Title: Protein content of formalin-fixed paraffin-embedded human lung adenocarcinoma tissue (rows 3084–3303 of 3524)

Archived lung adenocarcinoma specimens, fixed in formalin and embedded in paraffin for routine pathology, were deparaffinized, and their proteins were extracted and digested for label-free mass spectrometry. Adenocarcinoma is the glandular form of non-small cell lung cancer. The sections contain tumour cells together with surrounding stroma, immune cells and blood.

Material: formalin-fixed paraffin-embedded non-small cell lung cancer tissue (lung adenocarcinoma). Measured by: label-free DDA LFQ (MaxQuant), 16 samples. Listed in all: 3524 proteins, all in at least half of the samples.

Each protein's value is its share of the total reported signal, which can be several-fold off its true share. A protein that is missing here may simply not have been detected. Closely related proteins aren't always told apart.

3084. DMTN, Dematin [Q08495] | 9.2 ppm
3085. PARVG, Gamma-parvin [Q9HBI0] | 9.2 ppm
3086. CD68, Macrosialin [P34810] | 9.2 ppm
3087. CUL4A, Cullin-4A [Q13619] | 9.2 ppm
3088. EXOSC2, Exosome complex component RRP4 [Q13868] | 9.2 ppm
3089. CPSF1, Cleavage and polyadenylation specificity factor subunit 1 [Q10570] | 9.2 ppm
3090. TLN2, Talin-2 [Q9Y4G6] | 9.2 ppm
3091. STRN3, Striatin-3 [Q13033] | 9.1 ppm
3092. C11orf68, UPF0696 protein C11orf68 [Q9H3H3] | 9.1 ppm
3093. RAB27B, Ras-related protein Rab-27B [O00194] | 9.1 ppm
3094. RAB23, Ras-related protein Rab-23 [Q9ULC3] | 9.1 ppm
3095. DHX36, ATP-dependent DNA/RNA helicase DHX36 [Q9H2U1] | 9.1 ppm
3096. STX8, Syntaxin-8 [Q9UNK0] | 9 ppm
3097. VAMP5, Vesicle-associated membrane protein 5 [O95183] | 9 ppm
3098. COG2, Conserved oligomeric Golgi complex subunit 2 [Q14746] | 9 ppm
3099. TRIM47, E3 ubiquitin-protein ligase TRIM47 [Q96LD4] | 9 ppm
3100. CFAP20, Cilia- and flagella-associated protein 20 [Q9Y6A4] | 9 ppm
3101. IMPA2, Inositol monophosphatase 2 [O14732] | 9 ppm
3102. RETREG3, Reticulophagy regulator 3 [Q86VR2] | 8.9 ppm
3103. TRNT1, CCA tRNA nucleotidyltransferase 1, mitochondrial [Q96Q11] | 8.9 ppm
3104. TACO1, Translational activator of cytochrome c oxidase 1 [Q9BSH4] | 8.9 ppm
3105. SUPV3L1, ATP-dependent RNA helicase SUPV3L1, mitochondrial [Q8IYB8] | 8.9 ppm
3106. HDDC3, Guanosine-3',5'-bis(diphosphate) 3'-pyrophosphohydrolase MESH1 [Q8N4P3] | 8.9 ppm
3107. FBLIM1, Filamin-binding LIM protein 1 [Q8WUP2] | 8.9 ppm
3108. FAP, Prolyl endopeptidase FAP [Q12884] | 8.9 ppm
3109. PPFIBP1, Liprin-beta-1 [Q86W92] | 8.9 ppm
3110. CAMK1D, Calcium/calmodulin-dependent protein kinase type 1D [Q8IU85] | 8.9 ppm
3111. GATAD2B, Transcriptional repressor p66-beta [Q8WXI9] | 8.9 ppm
3112. CPB2, Carboxypeptidase B2 [Q96IY4] | 8.9 ppm
3113. EMC7, Endoplasmic reticulum membrane protein complex subunit 7 [Q9NPA0] | 8.8 ppm
3114. AKAP13, A-kinase anchor protein 13 [Q12802] | 8.8 ppm
3115. MRPL21, Large ribosomal subunit protein bL21m [Q7Z2W9] | 8.8 ppm
3116. AMPD3, AMP deaminase 3 [Q01432] | 8.8 ppm
3117. NAAA, N-acylethanolamine-hydrolyzing acid amidase [Q02083] | 8.8 ppm
3118. ERGIC2, Endoplasmic reticulum-Golgi intermediate compartment protein 2 [Q96RQ1] | 8.8 ppm
3119. MFF, Mitochondrial fission factor [Q9GZY8] | 8.7 ppm
3120. DCAF7, DDB1- and CUL4-associated factor 7 [P61962] | 8.7 ppm
3121. TRIP12, E3 ubiquitin-protein ligase TRIP12 [Q14669] | 8.7 ppm
3122. DNAAF5, Dynein axonemal assembly factor 5 [Q86Y56] | 8.7 ppm
3123. CASP14, Caspase-14 [P31944] | 8.7 ppm
3124. ATP2B1, Plasma membrane calcium-transporting ATPase 1 [P20020] | 8.6 ppm
3125. CASP4, Caspase-4 [P49662] | 8.6 ppm
3126. IKBKB, Inhibitor of nuclear factor kappa-B kinase subunit beta [O14920] | 8.6 ppm
3127. HCK, Tyrosine-protein kinase HCK [P08631] | 8.6 ppm
3128. MRPL15, Large ribosomal subunit protein uL15m [Q9P015] | 8.6 ppm
3129. RAB34, Ras-related protein Rab-34 [Q9BZG1] | 8.6 ppm
3130. WIPF1, WAS/WASL-interacting protein family member 1 [O43516] | 8.6 ppm
3131. PODXL, Podocalyxin [O00592] | 8.6 ppm
3132. FAM50A, Protein FAM50A [Q14320] | 8.6 ppm
3133. ABAT, 4-aminobutyrate aminotransferase, mitochondrial [P80404] | 8.5 ppm
3134. OLFM4, Olfactomedin-4 [Q6UX06] | 8.5 ppm
3135. ATAD1, Outer mitochondrial transmembrane helix translocase [Q8NBU5] | 8.5 ppm
3136. TGOLN2, Trans-Golgi network integral membrane protein 2 [O43493] | 8.5 ppm
3137. DAP, Death-associated protein 1 [P51397] | 8.5 ppm
3138. BAZ1B, Tyrosine-protein kinase BAZ1B [Q9UIG0] | 8.5 ppm
3139. ARPIN, Arpin [Q7Z6K5] | 8.5 ppm
3140. PAPOLA, Poly(A) polymerase alpha [P51003] | 8.5 ppm
3141. TMEM87A, Transmembrane protein 87A [Q8NBN3] | 8.5 ppm
3142. MMP8, Neutrophil collagenase [P22894] | 8.5 ppm
3143. IGF2BP2, Insulin-like growth factor 2 mRNA-binding protein 2 [Q9Y6M1] | 8.4 ppm
3144. S100B, Protein S100-B [P04271] | 8.4 ppm
3145. CDK11A/CDK11B, Cyclin-dependent kinase 11A [Q9UQ88] | 8.4 ppm
3146. PDK1, [Pyruvate dehydrogenase (acetyl-transferring)] kinase isozyme 1, mitochondrial [Q15118] | 8.4 ppm
3147. VPS35L, VPS35 endosomal protein-sorting factor-like [Q7Z3J2] | 8.4 ppm
3148. RAB12, Ras-related protein Rab-12 [Q6IQ22] | 8.3 ppm
3149. FAM91A1, Protein FAM91A1 [Q658Y4] | 8.3 ppm
3150. SELENOM, Selenoprotein M [Q8WWX9] | 8.3 ppm
3151. ALDH1A3, Retinaldehyde dehydrogenase 3 [P47895] | 8.3 ppm
3152. SNX17, Sorting nexin-17 [Q15036] | 8.3 ppm
3153. SRXN1, Sulfiredoxin-1 [Q9BYN0] | 8.2 ppm
3154. MRPL27, Large ribosomal subunit protein bL27m [Q9P0M9] | 8.2 ppm
3155. HDAC1, Histone deacetylase 1 [Q13547] | 8.2 ppm
3156. CFD, Complement factor D [P00746] | 8.2 ppm
3157. MRPL41, Large ribosomal subunit protein mL41 [Q8IXM3] | 8.2 ppm
3158. GOLGA5, Golgin subfamily A member 5 [Q8TBA6] | 8.2 ppm
3159. CLPX, ATP-dependent clpX-like chaperone, mitochondrial [O76031] | 8.2 ppm
3160. CHMP5, Charged multivesicular body protein 5 [Q9NZZ3] | 8.2 ppm
3161. ABHD12, Lysophosphatidylserine lipase ABHD12 [Q8N2K0] | 8.2 ppm
3162. MAP2, Microtubule-associated protein 2 [P11137] | 8.2 ppm
3163. PLIN2, Perilipin-2 [Q99541] | 8.2 ppm
3164. RIPK1, Receptor-interacting serine/threonine-protein kinase 1 [Q13546] | 8.1 ppm
3165. CTNNBL1, Beta-catenin-like protein 1 [Q8WYA6] | 8.1 ppm
3166. CRYM, Ketimine reductase mu-crystallin [Q14894] | 8.1 ppm
3167. GMPR2, GMP reductase 2 [Q9P2T1] | 8.1 ppm
3168. YIPF6, Protein YIPF6 [Q96EC8] | 8.1 ppm
3169. CNOT9, CCR4-NOT transcription complex subunit 9 [Q92600] | 8.1 ppm
3170. AAK1, AP2-associated protein kinase 1 [Q2M2I8] | 8.1 ppm
3171. EXOC5, Exocyst complex component 5 [O00471] | 8 ppm
3172. DECR2, Peroxisomal 2,4-dienoyl-CoA reductase [(3E)-enoyl-CoA-producing] [Q9NUI1] | 8 ppm
3173. PPP1R14B, Protein phosphatase 1 regulatory subunit 14B [Q96C90] | 7.9 ppm
3174. MMAB, Corrinoid adenosyltransferase MMAB [Q96EY8] | 7.9 ppm
3175. VPS18, Vacuolar protein sorting-associated protein 18 homolog [Q9P253] | 7.9 ppm
3176. GTF2F1, General transcription factor IIF subunit 1 [P35269] | 7.9 ppm
3177. UBXN6, UBX domain-containing protein 6 [Q9BZV1] | 7.9 ppm
3178. CUX1, Homeobox protein cut-like 1 [P39880] | 7.9 ppm
3179. RMDN2, Regulator of microtubule dynamics protein 2 [Q96LZ7] | 7.8 ppm
3180. RFC4, Replication factor C subunit 4 [P35249] | 7.8 ppm
3181. STUB1, E3 ubiquitin-protein ligase CHIP [Q9UNE7] | 7.8 ppm
3182. USP47, Ubiquitin carboxyl-terminal hydrolase 47 [Q96K76] | 7.8 ppm
3183. MICU1, Calcium uptake protein 1, mitochondrial [Q9BPX6] | 7.8 ppm
3184. NUDT19, Acyl-coenzyme A diphosphatase NUDT19 [A8MXV4] | 7.8 ppm
3185. IBA57, Iron-sulfur cluster assembly factor IBA57, mitochondrial [Q5T440] | 7.8 ppm
3186. HIP1R, Huntingtin-interacting protein 1-related protein [O75146] | 7.8 ppm
3187. PSPH, Phosphoserine phosphatase [P78330] | 7.8 ppm
3188. DPM3, Dolichol-phosphate mannosyltransferase subunit 3 [Q9P2X0] | 7.7 ppm
3189. CAMK2G, Calcium/calmodulin-dependent protein kinase type II subunit gamma [Q13555] | 7.7 ppm
3190. LNPK, Endoplasmic reticulum junction formation protein lunapark [Q9C0E8] | 7.7 ppm
3191. PRAF2, PRA1 family protein 2 [O60831] | 7.6 ppm
3192. RETSAT, All-trans-retinol 13,14-reductase [Q6NUM9] | 7.6 ppm
3193. COG1, Conserved oligomeric Golgi complex subunit 1 [Q8WTW3] | 7.6 ppm
3194. IFT25, Intraflagellar transport protein 25 homolog [Q9Y547] | 7.6 ppm
3195. PCYT2, Ethanolamine-phosphate cytidylyltransferase [Q99447] | 7.6 ppm
3196. NUBP1, Cytosolic Fe-S cluster assembly factor NUBP1 [P53384] | 7.6 ppm
3197. C8orf82, UPF0598 protein C8orf82 [Q6P1X6] | 7.6 ppm
3198. CTBS, Di-N-acetylchitobiase [Q01459] | 7.6 ppm
3199. NUP214, Nuclear pore complex protein Nup214 [P35658] | 7.6 ppm
3200. GRK2, Beta-adrenergic receptor kinase 1 [P25098] | 7.6 ppm
3201. ABCC3, ATP-binding cassette sub-family C member 3 [O15438] | 7.5 ppm
3202. LARS2, Leucine--tRNA ligase, mitochondrial [Q15031] | 7.5 ppm
3203. RRS1, Ribosome biogenesis regulatory protein homolog [Q15050] | 7.5 ppm
3204. GSTZ1, Maleylacetoacetate isomerase [O43708] | 7.5 ppm
3205. WDR77, Methylosome protein WDR77 [Q9BQA1] | 7.5 ppm
3206. MRPL11, Large ribosomal subunit protein uL11m [Q9Y3B7] | 7.5 ppm
3207. MSH2, DNA mismatch repair protein Msh2 [P43246] | 7.5 ppm
3208. CDIPT, CDP-diacylglycerol--inositol 3-phosphatidyltransferase [O14735] | 7.5 ppm
3209. PEX19, Peroxisomal biogenesis factor 19 [P40855] | 7.4 ppm
3210. AKAP8, A-kinase anchor protein 8 [O43823] | 7.4 ppm
3211. HAPLN1, Hyaluronan and proteoglycan link protein 1 [P10915] | 7.4 ppm
3212. VIL1, Villin-1 [P09327] | 7.4 ppm
3213. MSH6, DNA mismatch repair protein Msh6 [P52701] | 7.4 ppm
3214. MRPL47, Large ribosomal subunit protein uL29m [Q9HD33] | 7.4 ppm
3215. MTHFD1L, Monofunctional C1-tetrahydrofolate synthase, mitochondrial [Q6UB35] | 7.3 ppm
3216. SEC24B, Protein transport protein Sec24B [O95487] | 7.3 ppm
3217. ICAM3, Intercellular adhesion molecule 3 [P32942] | 7.3 ppm
3218. STAM, Signal transducing adapter molecule 1 [Q92783] | 7.3 ppm
3219. PSAT1, Phosphoserine aminotransferase [Q9Y617] | 7.3 ppm
3220. NUP43, Nucleoporin Nup43 [Q8NFH3] | 7.2 ppm
3221. EMILIN2, EMILIN-2 [Q9BXX0] | 7.2 ppm
3222. FAF1, FAS-associated factor 1 [Q9UNN5] | 7.2 ppm
3223. NOC3L, Nucleolar complex protein 3 homolog [Q8WTT2] | 7.2 ppm
3224. TRIM29, Tripartite motif-containing protein 29 [Q14134] | 7.2 ppm
3225. AHNAK2, Protein AHNAK2 [Q8IVF2] | 7.2 ppm
3226. NUP58, Nucleoporin p58/p45 [Q9BVL2] | 7.2 ppm
3227. KLKB1, Plasma kallikrein [P03952] | 7.1 ppm
3228. DPY19L1, Protein C-mannosyl-transferase DPY19L1 [Q2PZI1] | 7.1 ppm
3229. LIG3, DNA ligase 3 [P49916] | 7.1 ppm
3230. NUDT16, U8 snoRNA-decapping enzyme [Q96DE0] | 7.1 ppm
3231. COPS8, COP9 signalosome complex subunit 8 [Q99627] | 7.1 ppm
3232. COG6, Conserved oligomeric Golgi complex subunit 6 [Q9Y2V7] | 7.1 ppm
3233. DEF6, Differentially expressed in FDCP 6 homolog [Q9H4E7] | 7.1 ppm
3234. F12, Coagulation factor XII [P00748] | 7 ppm
3235. SPART, Spartin [Q8N0X7] | 7 ppm
3236. AP1M2, AP-1 complex subunit mu-2 [Q9Y6Q5] | 7 ppm
3237. TNPO2, Transportin-2 [O14787] | 7 ppm
3238. MVD, Diphosphomevalonate decarboxylase [P53602] | 6.9 ppm
3239. COMMD4, COMM domain-containing protein 4 [Q9H0A8] | 6.9 ppm
3240. NT5C3A, Cytosolic 5'-nucleotidase 3A [Q9H0P0] | 6.9 ppm
3241. SEH1L, Nucleoporin SEH1 [Q96EE3] | 6.9 ppm
3242. GTF2F2, General transcription factor IIF subunit 2 [P13984] | 6.9 ppm
3243. SLC44A1, Choline transporter-like protein 1 [Q8WWI5] | 6.8 ppm
3244. THOC2, THO complex subunit 2 [Q8NI27] | 6.8 ppm
3245. FBXO7, F-box only protein 7 [Q9Y3I1] | 6.8 ppm
3246. EIF2B3, Translation initiation factor eIF2B subunit gamma [Q9NR50] | 6.8 ppm
3247. ACBD5, Acyl-CoA-binding domain-containing protein 5 [Q5T8D3] | 6.8 ppm
3248. CEACAM1, Cell adhesion molecule CEACAM1 [P13688] | 6.7 ppm
3249. SHPK, Sedoheptulokinase [Q9UHJ6] | 6.7 ppm
3250. LAMTOR4, Ragulator complex protein LAMTOR4 [Q0VGL1] | 6.7 ppm
3251. KRT16, Keratin, type I cytoskeletal 16 [P08779] | 6.7 ppm
3252. TRMT61A, tRNA (adenine(58)-N(1))-methyltransferase catalytic subunit TRMT61A [Q96FX7] | 6.7 ppm
3253. AP1S1, AP-1 complex subunit sigma-1A [P61966] | 6.7 ppm
3254. PLEKHF1, Pleckstrin homology domain-containing family F member 1 [Q96S99] | 6.7 ppm
3255. OXA1L, Mitochondrial inner membrane protein OXA1L [Q15070] | 6.6 ppm
3256. NELFA, Negative elongation factor A [Q9H3P2] | 6.6 ppm
3257. MICU2, Calcium uptake protein 2, mitochondrial [Q8IYU8] | 6.6 ppm
3258. GOLT1B, Vesicle transport protein GOT1B [Q9Y3E0] | 6.6 ppm
3259. MRPL22, Large ribosomal subunit protein uL22m [Q9NWU5] | 6.6 ppm
3260. CLUH, Clustered mitochondria protein homolog [O75153] | 6.6 ppm
3261. MLPH, Melanophilin [Q9BV36] | 6.6 ppm
3262. MRPL17, Large ribosomal subunit protein bL17m [Q9NRX2] | 6.6 ppm
3263. TBC1D9B, TBC1 domain family member 9B [Q66K14] | 6.6 ppm
3264. MON2, Protein MON2 homolog [Q7Z3U7] | 6.5 ppm
3265. SH3BGRL2, SH3 domain-binding glutamic acid-rich-like protein 2 [Q9UJC5] | 6.5 ppm
3266. SERPINE2, Glia-derived nexin [P07093] | 6.5 ppm
3267. NELFB, Negative elongation factor B [Q8WX92] | 6.5 ppm
3268. DDX47, Probable ATP-dependent RNA helicase DDX47 [Q9H0S4] | 6.4 ppm
3269. MRPL23, Large ribosomal subunit protein uL23m [Q16540] | 6.4 ppm
3270. TBC1D24, TBC1 domain family member 24 [Q9ULP9] | 6.4 ppm
3271. MRPL13, Large ribosomal subunit protein uL13m [Q9BYD1] | 6.4 ppm
3272. MYO9B, Unconventional myosin-IXb [Q13459] | 6.4 ppm
3273. CHERP, Calcium homeostasis endoplasmic reticulum protein [Q8IWX8] | 6.4 ppm
3274. CDK4, Cyclin-dependent kinase 4 [P11802] | 6.4 ppm
3275. TBK1, Serine/threonine-protein kinase TBK1 [Q9UHD2] | 6.4 ppm
3276. USP24, Ubiquitin carboxyl-terminal hydrolase 24 [Q9UPU5] | 6.3 ppm
3277. IMPDH1, Inosine-5'-monophosphate dehydrogenase 1 [P20839] | 6.3 ppm
3278. MRPS9, Small ribosomal subunit protein uS9m [P82933] | 6.3 ppm
3279. ACAP2, Arf-GAP with coiled-coil, ANK repeat and PH domain-containing protein 2 [Q15057] | 6.3 ppm
3280. LSM1, U6 snRNA-associated Sm-like protein LSm1 [O15116] | 6.3 ppm
3281. TRIM22, E3 ubiquitin-protein ligase TRIM22 [Q8IYM9] | 6.3 ppm
3282. BOP1, Ribosome biogenesis protein BOP1 [Q14137] | 6.2 ppm
3283. BCKDHB, 2-oxoisovalerate dehydrogenase subunit beta, mitochondrial [P21953] | 6.2 ppm
3284. EMG1, Ribosomal RNA small subunit methyltransferase NEP1 [Q92979] | 6.2 ppm
3285. ILKAP, Integrin-linked kinase-associated serine/threonine phosphatase 2C [Q9H0C8] | 6.2 ppm
3286. NAA25, N-alpha-acetyltransferase 25, NatB auxiliary subunit [Q14CX7] | 6.2 ppm
3287. PADI2, Protein-arginine deiminase type-2 [Q9Y2J8] | 6.2 ppm
3288. AASDHPPT, L-aminoadipate-semialdehyde dehydrogenase-phosphopantetheinyl transferase [Q9NRN7] | 6.2 ppm
3289. TMTC3, Protein O-mannosyl-transferase TMTC3 [Q6ZXV5] | 6.2 ppm
3290. YTHDF2, YTH domain-containing family protein 2 [Q9Y5A9] | 6.2 ppm
3291. LSM12, Protein LSM12 [Q3MHD2] | 6.1 ppm
3292. FMNL2/FMNL3, Formin-like protein 2 [Q96PY5] | 6.1 ppm
3293. STXBP1, Syntaxin-binding protein 1 [P61764] | 6.1 ppm
3294. SPRYD4, SPRY domain-containing protein 4 [Q8WW59] | 6.1 ppm
3295. TMEM11, Transmembrane protein 11, mitochondrial [P17152] | 6.1 ppm
3296. ATP2C1, Calcium-transporting ATPase type 2C member 1 [P98194] | 6.1 ppm
3297. DRAP1, Dr1-associated corepressor [Q14919] | 6.1 ppm
3298. JAGN1, Protein jagunal homolog 1 [Q8N5M9] | 6.1 ppm
3299. CLASP1, CLIP-associating protein 1 [Q7Z460] | 6 ppm
3300. FAM98A, Protein FAM98A [Q8NCA5] | 6 ppm
3301. ASRGL1, Isoaspartyl peptidase/L-asparaginase [Q7L266] | 6 ppm
3302. PNKP, Bifunctional polynucleotide phosphatase/kinase [Q96T60] | 6 ppm
3303. WDR37, WD repeat-containing protein 37 [Q9Y2I8] | 6 ppm